**Eukaryotic translation initiation factor 3 subunit F (EIF3F) in Bos taurus**

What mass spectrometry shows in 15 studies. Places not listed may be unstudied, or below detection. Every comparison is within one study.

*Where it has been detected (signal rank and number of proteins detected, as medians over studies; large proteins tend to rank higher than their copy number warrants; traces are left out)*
* submandibular gland; rank 620 of 3100 (1 study)
* granulosa cells; rank 840 of 4100 (1 study)
* blastocyst; rank 700 of 2200 (2 studies, 680 to 720)
* peripheral blood lymphocytes; rank 710 of 1900 (1 study)
* MDBK cells; rank 920 of 3100 (1 study)
* MDBK cells (Bos taurus with Caprine alphaherpesvirus 1); rank 940 of 3100 (1 study)
* endometrial epithelial cells; rank 710 of 1700 (1 study)
* corpus luteum; rank 790 of 1700 (1 study)
* rumen epithelium; rank 1100 of 3000 (1 study)
* anterior pituitary; rank 1200 of 3800 (1 study)
* arcuate nucleus; rank 1400 of 4300 (1 study)
* kidney; rank 1600 of 5200 (1 study)
* testis; rank 1600 of 4400 (1 study)
* cumulus cells; rank 1300 of 2100 (1 study)
* sperm; rank 1700 of 2500 (1 study)

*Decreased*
* corpus luteum of German Fleckvieh dairy cows; estrous cycle day 8-12 vs day 5-7: 1.9-fold (n=8)